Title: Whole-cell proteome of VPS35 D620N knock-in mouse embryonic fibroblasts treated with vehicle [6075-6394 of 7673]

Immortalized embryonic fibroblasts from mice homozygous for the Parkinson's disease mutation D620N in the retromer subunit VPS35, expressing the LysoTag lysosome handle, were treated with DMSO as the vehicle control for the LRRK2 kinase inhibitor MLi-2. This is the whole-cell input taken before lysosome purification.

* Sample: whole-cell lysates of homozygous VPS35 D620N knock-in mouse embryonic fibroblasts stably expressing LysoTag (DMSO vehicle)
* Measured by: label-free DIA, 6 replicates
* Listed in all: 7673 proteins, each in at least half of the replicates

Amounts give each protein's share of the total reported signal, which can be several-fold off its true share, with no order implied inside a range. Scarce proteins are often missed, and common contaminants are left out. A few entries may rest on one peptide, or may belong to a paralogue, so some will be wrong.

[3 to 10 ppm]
Adrenocortical dysplasia protein (Acd); Actin-related protein 5 (Actr5); A disintegrin and metalloproteinase with thrombospondin motifs 5 (Adamts5); tRNA-specific adenosine deaminase 2 (Adat2); Probable inactive tRNA-specific adenosine deaminase-like protein 3 (Adat3); Adenylate cyclase type 3 (Adcy3); 5-aminolevulinate synthase, non-specific, mitochondrial (Alas1); Aldehyde dehydrogenase, dimeric NADP-preferring (Aldh3a1); Dol-P-Man:Man(7)GlcNAc(2)-PP-Dol alpha-1,6-mannosyltransferase (Alg12); Activating molecule in BECN1-regulated autophagy protein 1 (Ambra1); AMP deaminase 3 (Ampd3); Anaphase-promoting complex subunit 11 (Anapc11); tRNA endonuclease ANKZF1 (Ankzf1); AP-1 complex subunit gamma-like 2 (Ap1g2); DNA dC->dU-editing enzyme APOBEC-3 (Apobec3); Rho GTPase-activating protein 28 (Arhgap28); Rho guanine nucleotide exchange factor 10 (Arhgef10); Rho guanine nucleotide exchange factor 28 (Arhgef28); Cyclic AMP-dependent transcription factor ATF-2 (Atf2); Autophagy-related protein 13 (Atg13); Autophagy-related protein 2 homolog B (Atg2b); Attractin-like protein 1 (Atrnl1); N-acetyllactosaminide beta-1,3-N-acetylglucosaminyltransferase 2 (B3GNT2); Beta-1,4 N-acetylgalactosaminyltransferase 1 (B4galnt1); Peregrin (Brpf1); Caspase activity and apoptosis inhibitor 1 (Caap1); Calcium-binding and coiled-coil domain-containing protein 1 (Calcoco1); Calcium/calmodulin-dependent protein kinase kinase 2 (Camkk2); Caskin-2 (Caskin2); Caspase-12 (Casp12).
Cyclin-L2 (Ccnl2); Hematopoietic progenitor cell antigen CD34 (Cd34); Cell division cycle-associated 7-like protein (Cdca7l); Major centromere autoantigen B (Cenpb); Centromere protein Q (Cenpq); Centromere protein T (Cenpt); Centrosomal protein of 290 kDa (Cep290); Cilia- and flagella-associated protein 298 (Cfap298); Serine/threonine-protein kinase Chk1 (Chek1); N-chimaerin (Chn1); Cytosolic iron-sulfur assembly component 2A (Ciao2a); Corepressor interacting with RBPJ 1 (Cir1); H(+)/Cl(-) exchange transporter 4 (Clcn4); H(+)/Cl(-) exchange transporter 6 (Clcn6); COX assembly mitochondrial protein homolog (Cmc1); CCR4-NOT transcription complex subunit 6 (Cnot6); Consortin (Cnst); Centrobin (Cntrob); COMM domain-containing protein 10 (Commd10); COMM domain-containing protein 6 (Commd6); COMM domain-containing protein 7 (Commd7); 4-hydroxybenzoate polyprenyltransferase, mitochondrial (Coq2); Coronin-7 (Coro7); Cytochrome c oxidase assembly protein COX11, mitochondrial (Cox11); Cytokine receptor-like factor 3 (Crlf3); Cryptochrome-2 (Cry2); Carboxy-terminal domain RNA polymerase II polypeptide A small phosphatase 2 (Ctdsp2); Cathepsin O (Ctso); Cytochrome P450 4F3 (Cyp4f3); Disheveled-associated activator of morphogenesis 2 (Daam2).
Diacylglycerol lipase-beta (Daglb); DDB1- and CUL4-associated factor 5 (Dcaf5); L-xylulose reductase (Dcxr); Epithelial discoidin domain-containing receptor 1 (Ddr1); ATP-dependent DNA helicase DDX11 (Ddx11); Dickkopf-related protein 3 (Dkk3); Disks large homolog 3 (Dlg3); Protein delta homolog 1 (Dlk1); 2-(3-amino-3-carboxypropyl)histidine synthase subunit 1 (Dph1); Diphthine methyl ester synthase (Dph5); Dysbindin (Dtnbp1); Probable E3 ubiquitin-protein ligase DTX3 (Dtx3); E3 ubiquitin-protein ligase DTX3L (Dtx3l); Segment polarity protein dishevelled homolog DVL-3 (Dvl3); Cilium assembly protein DZIP1L (Dzip1l); E2F-associated phosphoprotein (Eapp); EH domain-binding protein 1 (Ehbp1); Probable RNA-binding protein EIF1AD (Eif1ad); Very long chain fatty acid elongase 7 (Elovl7); Ectonucleoside triphosphate diphosphohydrolase 4 (Entpd4); DNA excision repair protein ERCC-1 (Ercc1); EvC complex member EVC (Evc); Coagulation factor XIII A chain (F13a1); FAS-associated death domain protein (Fadd); Protein FAM117B (Fam117b); Protein FAM193A (Fam193a); F-box/LRR-repeat protein 4 (Fbxl4); F-box only protein 7 (Fbxo7); Fibroblast growth factor receptor 3 (Fgfr3); FIGNL1-interacting regulator of recombination and mitosis (Firrm).
Flt3-interacting zinc finger protein 1 (Fiz1); Formin-binding protein 1-like (Fnbp1l); Protein FRA10AC1 homolog (Fra10ac1); FUN14 domain-containing protein 1 (Fundc1); Polypeptide N-acetylgalactosaminyltransferase 17 (Galnt17); Intron Large complex component GCFC2 (Gcfc2); Glutamate--cysteine ligase catalytic subunit (Gclc); Gem-associated protein 6 (Gemin6); Gem-associated protein 8 (Gemin8); Gamma-glutamylcyclotransferase (Ggct); DNA replication complex GINS protein PSF3 (Gins3); Transcriptional activator GLI3 (Gli3); Glycosyltransferase 8 domain-containing protein 2 (Glt8d2); N-acetylglucosamine-1-phosphotransferase subunits alpha/beta (Gnptab); Gonadotropin-releasing hormone receptor (Gnrhr); Integral membrane protein GPR137B (Gpr137b); G-protein coupled receptor 176 (Gpr176); G-protein coupled receptor 39 (Gpr39); Glutathione S-transferase Mu 2 (Gstm2); 2-hydroxyacyl-CoA lyase 1 (Hacl1); 5'-deoxynucleotidase HDDC2 (Hddc2); Methyltransferase HEMK2 (Hemk2); Adenosine 5'-monophosphoramidase HINT3 (Hint3); SWI/SNF-related matrix-associated actin-dependent regulator of chromatin subfamily E member 1-related (Hmg20b); Homer protein homolog 1 (Homer1); Homeobox protein Hox-A11 (Hoxa11); Heat shock protein beta-6 (Hspb6); Intraflagellar transport protein 27 homolog (Ift27); Intraflagellar transport protein 74 homolog (Ift74); Inhibitor of nuclear factor kappa-B kinase subunit beta (Ikbkb).
NF-kappa-B essential modulator (Ikbkg); Inhibin beta A chain (Inhba); IQ calmodulin-binding motif-containing protein 1 (Iqcb1); Integrin alpha-7 (Itga7); Inositol-trisphosphate 3-kinase C (Itpkc); KAT8 regulatory NSL complex subunit 2 (Kansl2); E3 ubiquitin-protein ligase KCMF1 (Kcmf1); Lysine-specific demethylase 2B (Kdm2b); Lysine-specific demethylase 5B (Kdm5b); Kinesin-like protein KIF13A (Kif13a); Kinesin-like protein KIF18B (Kif18b); Kinesin-associated protein 3 (Kifap3); Kelch domain-containing protein 2 (Klhdc2); Kelch domain-containing protein 8A (Klhdc8a); Kelch-like protein 7 (Klhl7); Leukocyte receptor cluster member 1 homolog (Leng1); Leukemia inhibitory factor receptor (Lifr); Protein lin-54 homolog (Lin54); LIM and cysteine-rich domains protein 1 (Lmcd1); LIM domain transcription factor LMO4 (Lmo4); Low-density lipoprotein receptor-related protein 8 (Lrp8); U6 snRNA-associated Sm-like protein LSm1 (Lsm1); LysM and putative peptidoglycan-binding domain-containing protein 2 (Lysmd2); Beta-mannosidase (Manba); Mitogen-activated protein kinase 6 (Mapk6); Target of rapamycin complex 2 subunit MAPKAP1 (Mapkap1); Membrane-bound transcription factor site-1 protease (Mbtps1); Mucolipin-1 (Mcoln1); Calcium uniporter regulatory subunit MCUb, mitochondrial (Mcub); MyoD family inhibitor domain-containing protein (Mdfic).
NADP-dependent malic enzyme, mitochondrial (Me3); MTOR-associated protein MEAK7 (Meak7); 12S rRNA N(4)-cytidine methyltransferase METTL15 (Mettl15); Microfibril-associated glycoprotein 3 (Mfap3); Mitochondrial genome maintenance exonuclease 1 (Mgme1); Protein AF-9 (Mllt3); Molybdopterin synthase catalytic subunit (Mocs2); Motile sperm domain-containing protein 1 (Mospd1); M-phase-specific PLK1-interacting protein (Mplkip); Myelin protein zero-like protein 1 (Mpzl1); rRNA methyltransferase 1, mitochondrial (Mrm1); Mdm2-binding protein (Mtbp); Transcription termination factor 4, mitochondrial (Mterf4); Methionine synthase reductase (Mtrr); Nuclear distribution protein nudE-like 1 (Ndel1); Nuclear factor interleukin-3-regulated protein (Nfil3); Magnesium transporter NIPA1 (Nipa1); NLR family member X1 (Nlrx1); N-myc-interactor (Nmi); Nicotinamide/nicotinic acid mononucleotide adenylyltransferase 3 (Nmnat3); Protein NPAT (Npat); 5'(3')-deoxyribonucleotidase, mitochondrial (Nt5m); Cancer-related nucleoside-triphosphatase homolog (Ntpcr); Uridine diphosphate glucose pyrophosphatase NUDT14 (Nudt14); Bis(5'-nucleosyl)-tetraphosphatase [asymmetrical] (Nudt2); Out at first protein homolog (Oaf); Outer dense fiber protein 2 (Odf2); Optineurin (Optn); Origin recognition complex subunit 6 (Orc6); Oxysterol-binding protein-related protein 10 (Osbpl10).
Oxysterol-binding protein-related protein 2 (Osbpl2); Oxysterol-binding protein-related protein 6 (Osbpl6); Ubiquitin thioesterase otulin (Otulin); ATPase PAAT (Paat); Phosphofurin acidic cluster sorting protein 2 (Pacs2); Progestin and adipoQ receptor family member 4 (Paqr4); PAS domain-containing serine/threonine-protein kinase (Pask); Pre-B-cell leukemia transcription factor 3 (Pbx3); Polycomb group RING finger protein 2 (Pcgf2); Protein-L-isoaspartate O-methyltransferase domain-containing protein 1 (Pcmtd1); Programmed cell death protein 2-like (Pdcd2l); Programmed cell death protein 4 (Pdcd4); 3',5'-cyclic-AMP phosphodiesterase 4D (Pde4d); Myomegalin (Pde4dip); Platelet-derived growth factor D (Pdgfd); Peroxisome biogenesis factor 10 (Pex10); Protein-glucosylgalactosylhydroxylysine glucosidase (Pgghg); PHD finger protein 21A (Phf21a); Peptidase inhibitor 15 (Pi15); E3 SUMO-protein ligase PIAS2 (Pias2); GPI ethanolamine phosphate transferase 1 (Pign); Homeobox protein PKNOX1 (Pknox1); Phospholipase D2 (Pld2); Phospholipid phosphatase 5 (Plpp5); Mismatch repair endonuclease PMS2 (Pms2); Centrosomal protein POC5 (Poc5); DNA polymerase epsilon subunit 4 (Pole4); DNA polymerase subunit gamma-2 (Polg2); Protein O-mannosyl-transferase 2 (Pomt2); Protein phosphatase 1 regulatory subunit 35 (Ppp1r35).
Protein phosphatase 1 regulatory subunit 37 (Ppp1r37); Serine/threonine-protein phosphatase 2A catalytic subunit beta isoform (Ppp2cb); Mitochondrial ribonuclease P catalytic subunit (Prorp); Pre-mRNA-splicing factor 18 (Prpf18); Presenilin-2 (Psen2); Prothymosin alpha (Ptma); Uncharacterized protein C3orf38 homolog (Q3TTL0); UPF0711 protein C18orf21 homolog (Q5XFZ0); UPF0729 protein C18orf32 homolog (Q91WE4); Bombesin receptor-activated protein C6orf89 homolog (Q99KU6); Ras-related protein Rab-28 (Rab28); Ras-related protein Rab-30 (Rab30); Cell cycle checkpoint control protein RAD9A (Rad9a); Rap guanine nucleotide exchange factor 2 (Rapgef2); Ribosomal biogenesis factor (Rbis); RNA exonuclease 1 homolog (Rexo1); E3 ubiquitin-protein ligase RMND5A (Rmnd5a); E3 ubiquitin-protein ligase RNF128 (Rnf128); E3 ubiquitin-protein ligase RNF14 (Rnf14); E3 ubiquitin-protein ligase Rnf220 (Rnf220); Pseudouridylate synthase RPUSD2 (Rpusd2); RING finger and SPRY domain-containing protein 1 (Rspry1); Serine/Arginine-related protein 53 (Rsrc1); Run domain Beclin-1-interacting and cysteine-rich domain-containing protein (Rubcn); Selenocysteine insertion sequence-binding protein 2-like (Secisbp2l); Ethanolaminephosphotransferase 1 (Selenoi); Semaphorin-4B (Sema4b); Semaphorin-4C (Sema4c); O-phosphoseryl-tRNA(Sec) selenium transferase (Sepsecs); Probable helicase senataxin (Setx).
Serine/threonine-protein kinase Sgk1 (Sgk1); Shugoshin 1 (Sgo1); SIN3-HDAC complex-associated factor (Sinhcaf); Homeobox protein SIX4 (Six4); Reduced folate transporter (Slc19a1); Long-chain fatty acid transport protein 1 (Slc27a1); Metal cation symporter ZIP8 (Slc39a8); Sodium- and chloride-dependent creatine transporter 1 (Slc6a8); Sodium/calcium exchanger 1 (Slc8a1); Nonsense-mediated mRNA decay factor SMG5 (Smg5); Small integral membrane protein 12 (Smim12); Sorting nexin-15 (Snx15); Sorbitol dehydrogenase (Sord); Sperm-associated antigen 5 (Spag5); Spatacsin (Spg11); Sphingosine kinase 2 (Sphk2); Signal peptide peptidase-like 3 (Sppl3); Single-stranded DNA-binding protein 3 (Ssbp3); Alpha-N-acetyl-neuraminyl-2,3-beta-galactosyl-1,3-N-acetyl-galactosaminide alpha-2,6-sialyltransferase (St6galnac4); STAM-binding protein (Stambp); StAR-related lipid transfer protein 3 (Stard3); Serine/threonine-protein kinase 11-interacting protein (Stk11ip); Syntaxin-11 (Stx11); Syntaxin-16 (Stx16); Syntaxin-3 (Stx3); Synaptotagmin-like protein 2 (Sytl2); Transcription initiation factor TFIID subunit 1 (Taf1); Serine/threonine-protein kinase TAO2 (Taok2); Tubulin-specific chaperone cofactor E-like protein (Tbcel); Transcription elongation factor A N-terminal and central domain-containing protein 2 (Tceanc2).
Tyrosyl-DNA phosphodiesterase 1 (Tdp1); Tektin-5 (Tekt5); Acyl-coenzyme A thioesterase THEM4 (Them4); TERF1-interacting nuclear factor 2 (Tinf2); Transmembrane protein 177 (Tmem177); Transmembrane protein 186 (Tmem186); Transmembrane protein 242 (Tmem242); Transmembrane protein 62 (Tmem62); Mechanosensitive cation channel TMEM63B (Tmem63b); Tumor necrosis factor alpha-induced protein 8 (Tnfaip8); Poly [ADP-ribose] polymerase tankyrase-1 (Tnks); E3 ubiquitin-protein ligase Topors (Topors); Transmembrane protein adipocyte-associated 1 (Tpra1); TRAF-type zinc finger domain-containing protein 1 (Trafd1); Trafficking protein particle complex subunit 2 (Trappc2); Tsukushi (Tsku); Tetratricopeptide repeat protein 14 (Ttc14); Tetratricopeptide repeat protein 19, mitochondrial (Ttc19); Tetratricopeptide repeat protein 28 (Ttc28); Tetratricopeptide repeat protein 5 (Ttc5); Transcription termination factor 1 (Ttf1); Tubulin beta-1 chain (Tubb1); Golgi apparatus membrane protein TVP23 homolog B (Tvp23b); Ubiquitin-conjugating enzyme E2 Q1 (Ube2q1); Uroporphyrinogen-III synthase (Uros); Ubiquitin carboxyl-terminal hydrolase 20 (Usp20); Ubiquitin carboxyl-terminal hydrolase 28 (Usp28); Ubiquitin carboxyl-terminal hydrolase 30 (Usp30); UV-stimulated scaffold protein A (Uvssa); Vesicle-associated membrane protein 2 (Vamp2).
Versican core protein (Vcan); Vezatin (Vezt); Spermatogenesis-defective protein 39 homolog (Vipas39); Vacuolar protein sorting-associated protein 37B (Vps37b); WD repeat domain phosphoinositide-interacting protein 4 (Wdr45); WD repeat-containing protein 76 (Wdr76); WD repeat domain-containing protein 83 (Wdr83); WAS/WASL-interacting protein family member 2 (Wipf2); DNA repair protein complementing XP-C cells homolog (Xpc); Solute carrier family 53 member 1 (Xpr1); Transcriptional regulator Kaiso (Zbtb33); Zinc finger and BTB domain-containing protein 7B (Zbtb7b); Zinc finger CCCH-type antiviral protein 1-like (Zc3hav1l); Zinc finger CCHC domain-containing protein 7 (Zcchc7); AN1-type zinc finger protein 5 (Zfand5); Zinc finger protein 609 (Znf609); Zinc finger protein 865 (Znf865); Zinc finger HIT domain-containing protein 2 (Znhit2); Zinc finger and SCAN domain-containing protein 21 (Zscan21); Zinc finger and SCAN domain-containing protein 26 (Zscan26).